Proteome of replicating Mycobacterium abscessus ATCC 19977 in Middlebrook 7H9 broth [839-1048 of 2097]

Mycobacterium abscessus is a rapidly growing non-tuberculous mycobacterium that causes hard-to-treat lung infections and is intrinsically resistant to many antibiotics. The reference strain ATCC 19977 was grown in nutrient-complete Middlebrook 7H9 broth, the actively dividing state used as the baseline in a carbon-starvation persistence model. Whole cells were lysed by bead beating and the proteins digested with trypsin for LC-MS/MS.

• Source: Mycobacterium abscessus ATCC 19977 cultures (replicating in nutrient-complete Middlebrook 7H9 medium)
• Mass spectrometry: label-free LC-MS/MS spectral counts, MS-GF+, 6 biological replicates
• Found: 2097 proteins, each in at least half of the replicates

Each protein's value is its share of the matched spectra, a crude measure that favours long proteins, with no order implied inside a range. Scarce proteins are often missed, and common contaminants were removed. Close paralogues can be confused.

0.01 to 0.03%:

| Gene name | Name |
| --- | --- |
| ackA | Acetate kinase |
| add | Adenosine deaminase |
| aroQ | 3-dehydroquinate dehydratase |
| folE | GTP cyclohydrolase 1 |
| gidB | Ribosomal RNA small subunit methyltransferase G |
| glmM | Phosphoglucosamine mutase |
| glnE | Bifunctional glutamine synthetase adenylyltransferase/adenylyl-removing enzyme |
| hemA | Glutamyl-tRNA reductase |
| hisE | Phosphoribosyl-ATP pyrophosphatase |
| ispD | 2-C-methyl-D-erythritol 4-phosphate cytidylyltransferase |
| lysX | Lysylphosphatidylglycerol biosynthesis bifunctional protein LysX |
| MAB_0032 | Glutamine amidotransferase of anthranilate synthase component II (PabA) |
| MAB_0056c | ATP-dependent helicase HrpA |
| MAB_0111c | Uncharacterized protein |
| MAB_0127c | Ferritin |
| MAB_0130 | Hydrolase |
| MAB_0151c | Septum formation-related domain-containing protein |
| MAB_0152 | Ankyrin-like protein |
| MAB_0164 | Probable short chain dehydrogenase/reductase |
| MAB_0166 | Acyltransferase |
| MAB_0206 | Possible aminotransferase/cysteine desulfurase |
| MAB_0208 | MarR-family transcriptional regulator |
| MAB_0243 | Uncharacterized protein |
| MAB_0254c | Phosphoglycerate mutase |
| MAB_0265 | Glycolipid-binding family protein |
| MAB_0266c | Probable prephenate dehydrogenase TyrA |
| MAB_0280 | DNA ligase-like protein |
| MAB_0283c | Transmembrane protein |
| MAB_0310c | Cyclopropane-fatty-acyl-phospholipid synthase |
| MAB_0362c | N-acetylglucosamine-6-phosphate deacetylase NagA |
| MAB_0389c | Regulatory protein |
| MAB_0420 | Nudix hydrolase domain-containing protein |
| MAB_0423c | Conserved hypothetical membrane protein |
| MAB_0434c | ApeA N-terminal domain-containing protein |
| MAB_0484 | Hydrolase/esterase/lipase |
| MAB_0501c | Probable peptidase S15 |
| MAB_0504c | Conserved hypothetical membrane protein |
| MAB_0578c | Trehalose phosphatase |
| MAB_0595c | Probable acyl-CoA dehydrogenase FadE |
| MAB_0624 | Probable hydratase/decarboxylase |
| MAB_0676c | Hypothetical HIT-like (Histidine triad) protein |
| MAB_0744 | Probable transcriptional regulatory protein |
| MAB_0852 | Possible conserved polyketide synthase associated protein PapA2 |
| MAB_0858 | Hypothetical luciferase-like monooxygenase |
| MAB_0883c | DUF3071 domain-containing protein |
| MAB_0900c | Phenylacetic acid degradation protein PaaN |
| MAB_0924c | Organic hydroperoxide resistance protein/OsmC-like protein |
| MAB_0978 | Ribonucleases G and E |
| MAB_0979 | HTH-type transcriptional regulator MarR |
| MAB_1007c | MCE family protein |
| MAB_1040 | ADP/GDP-polyphosphate phosphotransferase |
| MAB_1047c | Probable dihydrodipicolinate synthetase DapA |
| MAB_1069c | Probable enoyl-CoA hydratase/isomerase |
| MAB_1071c | biotin carboxylase |
| MAB_1080 | Hypothetical porin |
| MAB_1095 | Phosphoadenosine phosphosulphate reductase domain-containing protein |
| MAB_1144c | Probable short-chain dehydrogenase/reductase |
| MAB_1175 | Probable 4-hydroxybutyrate CoA-transferase AbfT |
| MAB_1185c | Probable enoyl-CoA hydratase |
| MAB_1188c | Probable acyl-CoA dehydrogenase |
| MAB_1204 | Secreted protein |
| MAB_1258c | DUF6542 domain-containing protein |
| MAB_1275 | ABC transporter, ATP-binding protein |
| MAB_1280c | WXG100 family type VII secretion target |
| MAB_1283c | WXG100 family type VII secretion target |
| MAB_1315 | Lipoprotein LpqW |
| MAB_1327 | Ferredoxin |
| MAB_1330 | L-glutamate gamma-semialdehyde dehydrogenase |
| MAB_1332 | Probable fatty-acid-CoA ligase FadD |
| MAB_1345 | Dihydropteroate synthase |
| MAB_1348 | DivIVA domain-containing protein |
| MAB_1408c | Short-chain dehydrogenase/reductase |
| MAB_1413 | Smu12A |
| MAB_1421 | AAA domain-containing protein |
| MAB_1462c | VOC domain-containing protein |
| MAB_1474c | Nicotinate phosphoribosyltransferase |
| MAB_1478 | MPN domain-containing protein |
| MAB_1480 | Probable cysteine synthase |
| MAB_1486c | Oxidoreductase |
| MAB_1549c | RNA binding protein, contains S1 domain |
| MAB_1558c | Probable amidase |
| MAB_1593c | Probable formate dehydrogenase, A chain |
| MAB_1619 | AAA+ ATPase domain-containing protein |
| MAB_1625 | DegV domain-containing protein |
| MAB_1643 | Glycosyl hydrolase |
| MAB_1670 | CBS domain-containing protein |
| MAB_1852c | Hypothetical isochorismatase hydrolase |
| MAB_1896c | Uncharacterized protein |
| MAB_1905 | Phosphoglycerate mutase |
| MAB_1922 | Haemophore haem-binding domain-containing protein |
| MAB_1927 | histidine kinase |
| MAB_1955c | DUF3043 domain-containing protein |
| MAB_1959 | Probable adenosine kinase CbhK |
| MAB_1960c | Probable asparagine synthetase AsnB |
| MAB_1989c | Activator of Hsp90 ATPase homologue 1-like C-terminal domain-containing protein |
| MAB_2011 | Pyridoxal phosphate homeostasis protein |
| MAB_2018 | Transmembrane protein |
| MAB_2092 | Nucleotidyltransferase |
| MAB_2103 | YbhB/YbcL family Raf kinase inhibitor-like protein |
| MAB_2125c | Nitroreductase domain-containing protein |
| MAB_2157 | Probable acyl-[acyl-carrier protein] desaturase |
| MAB_2189 | Probable ATP-dependent DNA helicase HelY |
| MAB_2232c | FtsK/SpoIIIE family protein |
| MAB_2234c | AAA+ ATPase domain-containing protein |
| MAB_2290 | Probable transcriptional regulator, TetR |
| MAB_2301 | Membrane protein, mmpL |
| MAB_2304c | DUF5078 domain-containing protein |
| MAB_2306c | Oxidoreductase |
| MAB_2373 | Mannose-specific lectin |
| MAB_2395 | Probable acyl-CoA dehydrogenase FadE |
| MAB_2406 | HTH-type transcriptional regulator |
| MAB_2436 | Alanine and proline-rich secreted protein Apa |
| MAB_2443 | CinA-like protein |
| MAB_2498c | Proline rich protein |
| MAB_2518 | CsbD family protein |
| MAB_2560 | LGFP repeat |
| MAB_2673c | L-aspartate oxidase |
| MAB_2699c | Pseudouridine synthase |
| MAB_2710c | Kinase ArgK |
| MAB_2739c | Thioredoxin |
| MAB_2741 | DUF5666 domain-containing protein |
| MAB_2752 | Probable ATP-binding protein ABC transporter |
| MAB_2782c | Putative gluconeogenesis factor |
| MAB_2838c | Cytoplasmic peptidase PepQ |
| MAB_2856c | Zinc-ribbon domain-containing protein |
| MAB_2858c | DUF403 domain-containing protein |
| MAB_2867 | Zinc metallopeptidase |
| MAB_2895c | Acyltransferase |
| MAB_2942 | AB hydrolase-1 domain-containing protein |
| MAB_3016c | Luciferase-like domain-containing protein |
| MAB_3033 | Proteasome assembly chaperones 2 |
| MAB_3074c | Probable cell division protein FtsK |
| MAB_3103c | Short chain dehydrogenase/reductase |
| MAB_3122 | Acyl-CoA dehydrogenase |
| MAB_3139c | Polyketide cyclase / dehydrase and lipid transport |
| MAB_3257c | Metal-binding protein, possibly nucleic-acid binding protein |
| MAB_3287c | Cystathionine/methionine gamma-synthase/ lyase |
| MAB_3330 | Salicylate hydroxylase |
| MAB_3352c | Methionine synthase, vitamin-B12 independent |
| MAB_3406 | Probable geranylgeranyl reductase |
| MAB_3408c | Maleylpyruvate isomerase family mycothiol-dependent enzyme |
| MAB_3410 | Transcriptional regulator |
| MAB_3474c | Cell division protein FtsX |
| MAB_3492c | EcsC family protein |
| MAB_3513c | NAD(+) diphosphatase |
| MAB_3514c | Possible transmembrane cation transporter |
| MAB_3524c | Aminoglycoside phosphotransferase |
| MAB_3528c | ATP-binding protein |
| MAB_3538 | DAGKc domain-containing protein |
| MAB_3592c | Medium-chain acyl-CoA ligase |
| MAB_3614 | LytR family transcriptional regulator |
| MAB_3647c | Probable transcriptional regulatory protein |
| MAB_3672c | Cytidine deaminase |
| MAB_3681 | Probable penicillin-binding protein DacB1 |
| MAB_3714c | Two-component system response regulator,LuxR family |
| MAB_3724c | Probable RNA polymerase sigma-D factor |
| MAB_3740c | Glutamate decarboxylase |
| MAB_3754c | ESAT-6-like protein |
| MAB_3759c | Type VII secretion protein EccB |
| MAB_3792 | Luciferase-like protein |
| MAB_3800c | Glutamate dehydrogenase |
| MAB_3809c | Probable cutinase Cut4 |
| MAB_3834c | Possible L-lactate dehydrogenase (Cytochrome) LldD1 |
| MAB_3951 | DUF3349 domain-containing protein |
| MAB_4059c | Transcriptional regulator/sugar kinase |
| MAB_4060 | Short chain dehydrogenase/reductase |
| MAB_4096c | Acyl-ACP thioesterase |
| MAB_4115c | Membrane protein, MmpL |
| MAB_4117c | Membrane protein, MmpS family |
| MAB_4135c | ADP/GDP-polyphosphate phosphotransferase |
| MAB_4172c | Possible siderophore-binding protein |
| MAB_4197 | Phosphomethylpyrimidine kinase (ThiD) |
| MAB_4198 | KANL3/Tex30 alpha/beta hydrolase-like domain-containing protein |
| MAB_4227c | Glycosyl hydrolase |
| MAB_4248c | Thioesterase domain-containing protein |
| MAB_4306 | Transglutaminase-like protein |
| MAB_4428 | Short chain dehydrogenase/reductase |
| MAB_4458c | Secreted hydrolase |
| MAB_4484 | Probable aldehyde dehydrogenase |
| MAB_4495 | Uncharacterized protein |
| MAB_4537c | LppS family protein |
| MAB_4542c | Regulated in copper repressor |
| MAB_4569c | Probable fatty-acid-CoA ligase FadD |
| MAB_4595c | Mce family protein |
| MAB_4609c | Acyl-CoA dehydrogenase FadE |
| MAB_4665c | Short-chain dehydrogenase/reductase |
| MAB_4693 | Probable cytochrome P450 |
| MAB_4738c | Amidohydrolase |
| MAB_4755c | Metallo-beta-lactamase domain-containing protein |
| MAB_4858 | Penicillinase repressor |
| MAB_4885 | HTH cro/C1-type domain-containing protein |
| MAB_4895c | Replicative DNA helicase |
| MAB_p21c | Abi-like protein |
| metE | 5-methyltetrahydropteroyltriglutamate--homocysteine methyltransferase |
| moaC | Cyclic pyranopterin monophosphate synthase |
| mshC | L-cysteine:1D-myo-inositol 2-amino-2-deoxy-alpha-D-glucopyranoside ligase |
| mtnP | S-methyl-5'-thioadenosine phosphorylase |
| murT | Lipid II isoglutaminyl synthase (glutamine-hydrolyzing) subunit MurT |
| nnrE | Bifunctional NAD(P)H-hydrate repair enzyme |
| nucS | Endonuclease NucS |
| nuoD | NADH-quinone oxidoreductase subunit D |
| pheA | Prephenate dehydratase |
| purC | Phosphoribosylaminoimidazole-succinocarboxamide synthase |
| rplN | Large ribosomal subunit protein uL14 |
| rpsJ | Small ribosomal subunit protein uS10 |
| tpx | Thiol peroxidase |
| trpC | Indole-3-glycerol phosphate synthase |
| ung | Uracil-DNA glycosylase |
| whiB | Transcriptional regulator WhiB |
| ybeY | Endoribonuclease YbeY |